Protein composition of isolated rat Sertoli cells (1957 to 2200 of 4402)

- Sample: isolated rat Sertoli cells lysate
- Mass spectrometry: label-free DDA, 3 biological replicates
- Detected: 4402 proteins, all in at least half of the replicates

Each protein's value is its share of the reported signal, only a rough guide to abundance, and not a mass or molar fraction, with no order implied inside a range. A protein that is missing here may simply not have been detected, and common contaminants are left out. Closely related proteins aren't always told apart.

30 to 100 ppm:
- Amine oxidase (A0A0G2JWZ2)
- Abhydrolase domain containing 4 (Predicted) (Abhd4) [D3ZAW4]
- Actin, cytoplasmic 1 (Actb) [P60711]
- Alpha-centractin (Actr1a) [P85515]
- Arf-GAP domain and FG repeat-containing protein 1 (Agfg1) [Q4KLH5]
- Annexin (Anxa7) [Q6IRJ7]
- Adaptor-related protein complex 1, gamma 2 subunit (Ap1g2) [D3ZGW2]
- AP-3 complex subunit mu-1 (Ap3m1) [P53676]
- Amyloid beta precursor like protein 2 (Aplp2) [P15943]
- Adaptor protein, phosphotyrosine-interacting with PH domain and leucine zipper 1 (Appl1) [D3ZWA8]
- Uncharacterized protein (Arhgef17) [A0A0G2JXT9]
- Ariadne RBR E3 ubiquitin protein ligase 1 (Arih1) [D3ZXL1]
- Outer mitochondrial transmembrane helix translocase (Atad1) [Q505J9]
- Phospholipid-transporting ATPase (Atp11c) [D3ZFC5]
- Plasma membrane calcium-transporting ATPase 2 (Atp2b2) [P11506]
- Lipid droplet-regulating VLDL assembly factor AUP1 (Aup1) [A1L134]
- Breast cancer anti-estrogen resistance protein 1 (Bcar1) [Q63767]
- BRO1 domain-containing protein BROX (Brox) [Q4V8K5]
- Basic leucine zipper and W2 domain-containing protein 2 (Bzw2) [BZW2_RAT]
- Calcium/calmodulin-dependent protein kinase type II subunit delta (Camk2d) [P15791]
- F-actin-capping protein subunit alpha-2 (Capza2) [Q3T1K5]
- Caspase 7 (Casp7) [O88550]
- OX-2 membrane glycoprotein (Cd200) [P04218]
- Phosphatidate cytidylyltransferase 2 (Cds2) [Q91XU8]
- Uncharacterized protein (Cep192) [D4A3X0]
- Craniofacial development protein 1 (Cfdp1) [Q75UQ2]
- Clathrin interactor 1 (Clint1) [Q6DGF2]
- CCR4-NOT transcription complex, subunit 2 (Cnot2) [A0A0G2K717]
- Catechol-O-methyltransferase domain containing 1 (Predicted), isoform CRA_a (Comtd1) [D3ZM21]
- Atypical kinase COQ8B, mitochondrial (Coq8b) [Q6AY19]
- Coronin (Coro7) [A0A0G2K9F9]
- Copine-1 (Cpne1) [D4A1R8]
- Serine/threonine-protein phosphatase CPPED1 (Cpped1) [Q66H71]
- Carnitine O-palmitoyltransferase 1, muscle isoform (Cpt1b) [Q63704]
- Quinone oxidoreductase (Cryz) [Q6AYT0]
- Casein kinase I isoform delta (Csnk1d) [Q06486]
- Homeobox protein cut-like 1 (Cux1) [P53565]
- Aspartate--tRNA ligase, mitochondrial (Dars2) [Q3KRD0]
- DDB1- and CUL4-associated factor 8 (Dcaf8) [A0A0G2JYN0]
- Neuronal migration protein doublecortin (Dcx) [G3V997]
- DNA damage-binding protein 1 (Ddb1) [G3V8T4]
- DNA-damage-inducible protein 2 (Ddi2) [A0A096MJP9]
- Spliceosome RNA helicase Ddx39b (Ddx39b) [Q63413]
- DEAD (Asp-Glu-Ala-Asp) box polypeptide 42 (Predicted) (Ddx42) [D4A031]
- DEAD-box helicase 6 (Ddx6) [D3ZD73]
- Dehydrogenase/reductase (SDR family) member 1 (Dhrs1) [Q6AXY8]
- Dehydrogenase/reductase 7 (Dhrs7) [D4A0T8]
- Dis3 protein (Dis3) [B2RYL7]
- Dynein, axonemal, assembly factor 5 (Dnaaf5) [G3V943]
- DnaJ (Hsp40) homolog, subfamily B, member 1 (Predicted), isoform CRA_b (Dnajb1) [B0K030]
- DnaJ (Hsp40) homolog, subfamily B, member 12 (Dnajb12) [Q5FVC4]
- Cytoplasmic CAR retention protein (Dnajc7) [Q75N36]
- Axonemal dynein light intermediate polypeptide 1 (Dnali1) [Q4FZV3]
- Dedicator of cytokinesis 6 (Dock6) [A0A0G2KAH4]
- Protein DPCD (Dpcd) [Q6AYM4]
- Dipeptidase 1 (Dpep1) [P31430]
- Dynein light chain Tctex-type 1 (Dynlt1) [B2RYR9]
- Ethylmalonyl-CoA decarboxylase (Echdc1) [Q6AYG5]
- Enoyl-CoA delta isomerase 2, mitochondrial (Eci3) [A0A0G2K277]
- Enhancer of mRNA-decapping 3 (Edc3) [F1M7Z1]
- Eukaryotic translation initiation factor 3, subunit 6 interacting protein (Eif3l) [G3V7G9]
- Eukaryotic translation initiation factor 4H (Eif4h) [Q5XI72]
- Enabled homolog (Drosophila) (Enah) [Q5XHX3]
- Epsin-1 (Epn1) [A0A140TAC3]
- Epsin-2 (Epn2) [A0A0G2JXY9]
- Endoplasmic reticulum lectin 1 (Erlec1) [D3ZF97]
- Endoplasmic reticulum metallopeptidase 1 (Ermp1) [Q6UPR8]
- Exosome component 2 (Exosc2) [D3ZBP3]
- Ezrin (Ezr) [P31977]
- Family with sequence similarity 120A (Fam120a) [D4AB03]
- Phenylalanine--tRNA ligase alpha subunit (Farsa) [Q505J8]
- rRNA 2'-O-methyltransferase fibrillarin (Fbl) [P22509]
- F-box only protein 6 (Fbxo6) [Q923V4]
- G3BP stress granule assembly factor 1 (G3bp1) [D3ZYS7]
- N-acetylgalactosamine kinase (Galk2) [Q5XIG6]
- Transcription factor GATA-4 (Gata4) [P46152]
- G kinase-anchoring protein 1 (Gkap1) [Q5XIG5]
- Glutaredoxin 5 (Glrx5) [D4ADD7]
- GDP-mannose pyrophosphorylase B (Gmppb) [D4A746]
- Dihydroxyacetone phosphate acyltransferase (Gnpat) [Q9ES71]
- Golgi SNAP receptor complex member 2 (Gosr2) [O35165]
- Glutathione peroxidase 1 (Gpx1) [P04041]
- Glycogen synthase kinase-3 alpha (Gsk3a) [A0A0G2K7W7]
- G1 to S phase transition 1 (Gspt1) [Q6AYD5]
- Glutathione S-transferase theta 2 (Gstt2) [B6DYQ9]
- Glucokinase activity, related sequence 1 (Predicted) (Gykl1) [D3Z8F7]
- H1 histone family, member X (H1fx) [D3ZIX4]
- Hemoglobin subunit beta-1 (Hbb) [P02091]
- High mobility group protein HMG-I/HMG-Y (Hmga1) [Q8K585]
- Heterogeneous nuclear ribonucleoprotein U-like 1 (Hnrnpul1) [D4A962]
- IBA57 homolog, iron-sulfur cluster assembly (Iba57) [D4ADG2]
- Interferon-induced transmembrane protein 3 (ifitm3) [P26376]
- Intraflagellar transport protein 81 homolog (Ift81) [D4A562]
- Inversin (Invs) [D4A4A8]
- Inositol 1,4,5-trisphosphate receptor type 1 (Itpr1) [A0A0A0MY31]
- HN1 (Jpt1) [A0A059NZR0]
- KH domain-containing, RNA-binding, signal transduction-associated protein 1 (Khdrbs1) [Q91V33]
- Kinesin-associated protein 3 (Kifap3) [A0A0G2K0P1]
- Keratin, type II cytoskeletal 8 (Krt8) [Q10758]
- Leucine carboxyl methyltransferase 1 (Lcmt1) [G3V7V9]
- LIM domain and actin-binding protein 1 (Lima1) [F1LR10]
- 40S ribosomal protein S30 (LOC100360647) [Q5BJN7]
- Integrator complex subunit 1 (LOC103689975) [D3ZIT7]
- Glucosidase 1 (LOC103692171) [A0A0G2K8S6]
- Globin a1 (LOC103694855) [Q62669]
- Leucine-rich repeats and calponin homology domain-containing 3 (Lrch3) [D3ZWD1]
- Leucine-rich repeat-containing 40 (Lrrc40) [G3V7I7]
- Complex III assembly factor LYRM7 (Lyrm7) [B4F7A1]
- Microtubule-associated protein (Map2) [F1LNK0]
- Mitogen-activated protein kinase kinase kinase kinase 4 (Map4k4) [A0A0G2K7W4]
- Microtubule-associated protein 6 (Map6) [F1LQZ9]
- Myristoylated alanine-rich C-kinase substrate (Marcks) [F1LMW7]
- DNA helicase (Mcm4) [G3V681]
- Methionine aminopeptidase 2 (Metap2) [P38062]
- Mitofusin-1 (Mfn1) [Q8R4Z9]
- MOB kinase activator 1B (Mob1b) [D4A1V7]
- Myosin phosphatase Rho-interacting protein (Mprip) [A0A140TA95]
- Mitochondrial ribosomal protein L13 (Mrpl13) [Q5XFW4]
- Mitochondrial ribosomal protein L15 (Mrpl15) [A0A0G2K9B4]
- Large ribosomal subunit protein bL9m (Mrpl9) [Q641X9]
- Membrane spanning 4-domains A14 (Ms4a14) [G3V955]
- Metastasis-associated 1 family, member 3 (Mta3) [A0A0G2JTK6]
- S-methyl-5'-thioadenosine phosphorylase (Mtap) [A0A0G2K583]
- Multivesicular body subunit 12A (Mvb12a) [Q6P777]
- Neuroblastoma-amplified sequence (Nbas) [F1M0U5]
- NADH dehydrogenase [ubiquinone] 1 beta subcomplex subunit 8, mitochondrial (Ndufb8) [B2RYS8]
- NADH dehydrogenase (Ubiquinone) Fe-S protein 8 (Predicted), isoform CRA_a (Ndufs8) [B0BNE6]
- NIMA-related kinase 9 (Nek9) [A0A0G2K8N9]
- NHL repeat-containing 3 (Nhlrc3) [D4A2F6]
- Omega-amidase NIT2 (Nit2) [Q497B0]
- N-myc (And STAT) interactor (Nmi) [Q498S7]
- Nucleolar protein 58 (Nop58) [Q9QZ86]
- Aminopeptidase-like 1 (Npepl1) [D4A3E2]
- Sterol-4-alpha-carboxylate 3-dehydrogenase, decarboxylating (Nsdhl) [Q5PPL3]
- Protein numb homolog (Numb) [F1LNZ2]
- Nuclear pore complex protein Nup85 (Nup85) [Q4QQS8]
- MHC class Ib alpha chain (O46875)
- Oligosaccharyltransferase complex subunit OSTC (Ostc) [B0K025]
- OTU deubiquitinase, ubiquitin aldehyde-binding 2 (Otub2) [D3ZAR8]
- RNA polymerase II-associated factor 1 homolog (Paf1) [Q4V886]
- Serine/threonine-protein kinase PAK 1 (Pak1) [P35465]
- P21 (RAC1)-activated kinase 4 (Pak4) [B5DF62]
- PRKC apoptosis WT1 regulator protein (Pawr) [G3V6S1]
- Pericentrin (Pcnt) [D3ZMY8]
- Programmed cell death 2-like (Pdcd2l) [D3ZSC2]
- Protein phosphatase 2C, magnesium dependent, catalytic subunit, isoform CRA_a (Pdp1) [A0A0G2QC17]
- Pyruvate dehydrogenase phosphatase regulatory subunit (Pdpr) [D3ZXA6]
- Sister chromatid cohesion protein PDS5 homolog A (Pds5a) [A4L9P7]
- 6-phosphofructo-2-kinase/fructose-2,6-bisphosphatase 2 (Pfkfb2) [Q9JJH5]
- Pgm2 protein (Pgm2) [F7FLB2]
- Membrane-associated progesterone receptor component 1 (Pgrmc1) [A0A0H2UHK2]
- PIH1 domain-containing protein 1 (Pih1d1) [Q4V7F5]
- Plakophilin-2 (Pkp2) [F1M7L9]
- 5'-3' exonuclease PLD3 (Pld3) [Q5FVH2]
- Pinin, desmosome-associated protein (Pnn) [D3ZAY8]
- DNA polymerase delta subunit 2 (Pold2) [Q6AXY4]
- DNA-directed RNA polymerase subunit (Polr1a) [G3V7B7]
- Nuclear envelope pore membrane protein POM 121 (Pom121) [G3V659]
- Protein arginine N-methyltransferase 5 (Prmt5) [D4A0E8]
- Proline synthetase co-transcribed (Predicted) (Prosc) [D3ZCA0]
- Protein PRRC2A (Prrc2a) [A0A0U1RRZ5]
- PC4 and SFRS1 interacting protein 1 (Psip1) [F1SW39]
- Proteasome subunit beta type-10 (Psmb10) [Q4KM35]
- Proteasome assembly chaperone 3 (Psmg3) [D3ZIU2]
- Ras-related protein Rab-13 (Rab13) [P35286]
- Max dimerization protein 3 (Rab24) [A0A096MKB0]
- Ras-related protein Rab-2A (Rab2a) [P05712]
- DNA repair protein RAD50 (Rad50) [G3V9X6]
- RAP1, GTP-GDP dissociation stimulator 1 (Predicted), isoform CRA_a (Rap1gds1) [A0A0G2K1D2]
- Ribokinase (Rbks) [D3ZVU4]
- Similar to RIKEN cDNA 2310035C23 (RGD1307235) [D3ZJ01]
- RGD1309049 [Q641W6]
- Ferritin (RGD1561661) [D4A879]
- Ribonuclease H2 subunit B (Rnaseh2b) [Q5XI96]
- Ring finger protein 213 (Rnf213) [F1M0R1]
- Ropporin-1 (Ropn1) [Q4KLL5]
- Large subunit ribosomal protein L36a, isoform CRA_a (Rpl36a) [B2RYQ8]
- Regulation of nuclear pre-mRNA domain containing 1B (Rprd1b) [B5DEK0]
- RSA-14-44 protein (RSA-14-44) [Q5XIM3]
- Protein RUFY3 (Rufy3) [A0A0G2K6A9]
- Secernin-2 (Scrn2) [Q6AYR8]
- Signal peptidase complex catalytic subunit SEC11 (Sec11a) [Q6P9X2]
- SEC24 homolog B, COPII coat complex component (Sec24b) [D3ZW15]
- Selenophosphate synthetase 1 (Sephs1) [D3ZFY0]
- Leukocyte elastase inhibitor A (Serpinb1a) [Q4G075]
- SET domain-containing 1A (Setd1a) [A0A0G2K6T6]
- SH3 domain-containing 21 (Sh3d21) [F6PUS4]
- Solute carrier family 12 member 9 (Slc12a9) [A0A096MJB7]
- Solute carrier family 41 member 3 (Slc41a3) [A0A0G2K1G1]
- Solute carrier family 45, member 4 (Slc45a4) [D4ADC6]
- Large neutral amino acids transporter small subunit 1 (Slc7a5) [Q63016]
- Mothers against decapentaplegic homolog (Smad1) [A0A0G2JSQ6]
- Structural maintenance of chromosomes protein (Smc2) [D4A5Q2]
- SNARE-associated protein Snapin (Snapin) [P60192]
- Small nuclear ribonucleoprotein U1 subunit 70 (Snrnp70) [B2RZ74]
- Small nuclear ribonucleoprotein polypeptide A (Snrpa) [Q5U214]
- Small nuclear ribonucleoprotein-associated protein B (Snrpb) [P17136]
- SPARC (Sparc) [P16975]
- Sphingosine kinase 1 (Sphk1) [A0A0G2JWE5]
- Spindlin-1 (Spin1) [Q4V8J7]
- Sqrdl protein (Sqrdl) [B0BMT9]
- Serine and arginine repetitive matrix 1 (Srrm1) [A0A0G2K4F6]
- Serine and arginine-rich-splicing factor 11 (Srsf11) [A0A0G2QC38]
- FACT complex subunit SSRP1 (Ssrp1) [Q04931]
- Serine/threonine kinase 38 (Stk38) [G3V9Q4]
- Serine/threonine kinase 4 (Stk4) [D4A648]
- RCG61894, isoform CRA_a (Strn) [G3V6L8]
- Sad1 and UNC84 domain-containing 2 (Sun2) [D3ZTT7]
- Synaptojanin-2-binding protein (Synj2bp) [Q9WVJ4]
- Serine/threonine-protein kinase TAO3 (Taok3) [F1LRI6]
- RCG21429, isoform CRA_b (Tbl2) [A0A096MJZ2]
- Tcerg1 protein (Tcerg1) [B5DEZ4]
- RCG52991, isoform CRA_a (Tctex1d2) [D4ADI6]
- LOC498662 protein (Tdrp) [B5DEK3]
- RCG56676, isoform CRA_b (Tex9) [A0A0G2K5Y3]
- Acyl-coenzyme A thioesterase THEM4 (Them4) [Q566R0]
- Talin 2 (Tln2) [D3ZA84]
- Transmembrane emp24 domain-containing protein 3 (Tmed3) [Q6AY25]
- Transmembrane protein 126A (Tmem126a) [Q5HZA9]
- DNA topoisomerase 1 (Top1) [Q9WUL0]
- Tumor protein D52-like 1 (Tpd52l1) [A0A0G2K8M7]
- Similar to TRS85 homolog (Predicted) (Trappc8) [F1M9W9]
- Tripartite motif-containing 36 (Trim36) [A0A0G2JW11]
- Tetratricopeptide repeat domain 21B (Ttc21b) [D4A333]
- Taxilin alpha (Txlna) [B2GV14]
- Ubiquitin-like modifier-activating enzyme 5 (Uba5) [Q5M7A4]
- Phosphoglycerate dehydrogenase like 1 (Ubac2) [F1LQF5]
- Ubiquitin-conjugating enzyme E2 D3 (Ube2d3) [P61078]
- Ubiquitin protein ligase E3A (Ube3a) [A0A0G2JTH7]
- Use1 protein (Use1) [B0BNG6]
- Vps11 protein (Vps11) [B5DF01]
- Uncharacterized protein (Vps13c) [D4A4K4]
- VPS16 CORVET/HOPS core subunit (Vps16) [Q642A9]
- Vacuolar protein sorting 52 (Yeast), isoform CRA_b (Vps52) [B2GUV2]
- WASH complex subunit 2C (Washc2c) [F1LPG9]
- WD repeat and HMG-box DNA binding protein 1 (Predicted) (Wdhd1) [D3ZN63]
- WD repeat-containing protein 26 (Wdr26) [F1LTR1]
- Y-box-binding protein 3 (Ybx3) [Q62764]
- Yip1 interacting factor homolog (S. cerevisiae) (Yif1a) [B0BMV4]
- Zinc finger CCCH-type-containing 7B (Zc3h7b) [A0A0G2K214]
- Zinc finger CCCH-type antiviral protein 1 (Zc3hav1) [F7F0B1]
- Palmitoyltransferase (Zdhhc13) [E9PU37]
- Zinc finger, MYND-type-containing 8 (Zmynd8) [A0A0G2K9F7]
- Zona pellucida binding protein (Zpbp) [Q6AXU2]